# Francisella tularensis Translation initiation factor IF-2 (infB)

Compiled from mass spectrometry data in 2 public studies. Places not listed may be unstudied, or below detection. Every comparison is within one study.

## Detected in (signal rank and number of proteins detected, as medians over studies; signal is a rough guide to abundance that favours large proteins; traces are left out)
  cultured cells; #47 of 1300 (1 study)

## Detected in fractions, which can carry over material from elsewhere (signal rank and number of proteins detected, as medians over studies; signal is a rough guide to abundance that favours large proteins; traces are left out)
  cultured cells, membranes; #78 of 1100 (1 study)

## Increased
  lpxL null mutant vs wild type, both at 21 °C — membrane-enriched fraction of Francisella tularensis subsp. novicida U112 cultures — 1.6× (n=3)